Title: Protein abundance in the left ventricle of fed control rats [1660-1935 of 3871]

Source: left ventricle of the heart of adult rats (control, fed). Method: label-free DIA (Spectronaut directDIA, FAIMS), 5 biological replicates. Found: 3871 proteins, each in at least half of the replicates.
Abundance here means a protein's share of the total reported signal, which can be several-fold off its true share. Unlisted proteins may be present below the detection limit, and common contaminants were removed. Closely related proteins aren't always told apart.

symbol	amount (ppm)
Q3B8R7	18
Clint1	18
Grb2	18
Stt3b	18
Mrpl2	18
Aldoc	18
Ap1m1	18
Cd99	18
Plgrkt	18
Plcd1	18
Pex19	18
Ighm	18
Eif3k	18
Cnn3	18
Ppm1k	18
Crym	18
Abhd10	18
Trappc3	18
Bpgm	18
Hdhd2	18
Adhfe1	18
M0R9U2	18
Klc1	18
Rab6a	18
Pfdn1	18
Epb41l2	18
Lias	18
Itga1	18
Col14a1	17
Synj2bp	17
Ppm1f	17
Ppcs	17
Cpox	17
Znrd2	17
Dpp7	17
Nqo2	17
Arl3	17
Pura	17
Pfdn6	17
Mipep	17
Nadk2	17
Gstt2	17
Gk	17
Tars1	17
Ngly1	17
Lars2	17
Map2k4	17
Coq4	17
Septin8	17
Q6AXW2	17
Gadd45gip1	17
Carm1	17
Nucb1	17
Kpna2	17
Tinagl1	17
Spag9	17
Mtx1	17
Lemd2	17
Mff	17
Pkml1	17
Tfg	17
Afg3l1	17
Clta	17
Fam234a	17
Bnip1	17
Pcbd2	17
Tnni3k	17
Mcu	17
Cd1d	16
Rps15	16
Tsn	16
Fech	16
Nup205	16
Hmgb1	16
Isoc2	16
Pycr3	16
Ier3ip1	16
Manf	16
Emilin1	16
Gfm2	16
LOC134480898	16
Xirp2	16
Nrdc	16
Nek7	16
Nudt5	16
Pdlim4	16
Arf5	16
Eea1	16
Mrps21	16
Map2k3	16
Phldb1	16
Tmx4	16
Caprin1	16
Fn3krp	16
Pgrmc1	16
Cd48	16
Mrpl24	16
Lzic	16
Abhd16a	16
Agpat3	16
Mrps7	16
Tmx3	16
Trnt1	16
Pak2	16
Nfib	16
Myh7b	16
Mrpl53	16
Ecpas	16
D3ZH40	16
Mrpl40	16
Sirt2	16
Ppp2r5d	16
Eif1ax	16
Zyx	16
Tollip	16
Gstm5	16
Mmrn2	16
Erap1	16
B2RZB7	16
Ttc1	16
Matr3	16
Prxl2b	15
Cotl1	15
Sec24c	15
Rraga	15
Eif3h	15
Snf8	15
Sgta	15
F9	15
Gfus	15
Ambp	15
Srm	15
Septin9	15
Ruvbl2	15
Cpb2	15
Epm2a	15
Rexo2	15
Ubl4a	15
Vwa1	15
Arcn1	15
Pea15	15
Pfdn2	15
Ppm1b	15
Aldh16a1	15
Tbcb	15
Naga	15
Acox1	15
Prkab1	15
Anks1a	15
Copz1	15
Dmac2	15
Tpd52l2	15
Dusp23	15
Igfals	15
Ubr4	15
Ivns1abp	15
Lamtor3	15
Ndufaf7	15
Lancl2	15
Ppp1cc	15
Dync1li2	15
Plin2	15
Urod	15
M0RCH5	15
Alkbh3	15
Dennd10	15
Tom1	15
Nudt13	15
Akap2	15
A0A0G2JTN4	14
Hdgf	14
Dip2c	14
Dek	14
Eif4a3	14
Cnpy2	14
Igf2r	14
Lypla2	14
Galk1	14
Rap1a	14
Cops6	14
Hectd1	14
D4A2C6	14
Hbe1	14
Emc2	14
Pi4k2a	14
Mrpl46	14
Tomm34	14
Acss2	14
Prpf19	14
Sirt5	14
Raly	14
Cacna2d2	14
A0A0G2JXF0	14
Col5a2	14
Sparc	14
Cops5	14
Fubp3	14
Slc25a51	14
Usp24	14
Myo18a	14
Psmb10	14
Serpind1	14
Mcat	14
Preb	14
Cope	14
Uggt1	14
Aars1	14
Mrpl58	14
D3ZV91	14
Cav3	14
Q5FVM2	14
Cd93	14
Aip	14
Mat2b	14
Cyfip1	14
Tubb3	14
Atp6v1h	14
Agrn	14
Pon1	14
Ubxn1	14
Mogs	14
Svil	14
Csnk2b	14
Ergic1	14
Chp1	14
Stxbp3	14
Strap	14
Mrpl48	14
Ube2d3/Ube2d2	14
Ssr1	14
Faf1	14
Ppp6r3	14
A0A0G2K9Z7	13
Alpl	13
A0A0G2K980	13
Slc28a2	13
Acaa1a	13
Ndufaf5	13
Fam120a	13
Arl1	13
Tpmt	13
Rnf123	13
Mylk	13
Ankrd1	13
Puf60	13
Btf3	13
Ube2r2	13
Inppl1	13
Uap1l1	13
Ank3	13
Brox	13
D3ZFX4	13
Anp32e	13
Clip1	13
Lnpk	13
Coasy	13
Ephx1	13
Snx27	13
Dlg1	13
Dnaja1	13
Mrps5	13
Mrps26	13
Tomm22	13
Rps29	13
Arhgef1	13
Hspb3	13
Prune1	13
Rps5	13
Ube2i	13
Enpep	13
Rab2a	13
Q5XI86	13
Arhgef7	13
Slc25a34	13
M0R692	13
Plbd1	13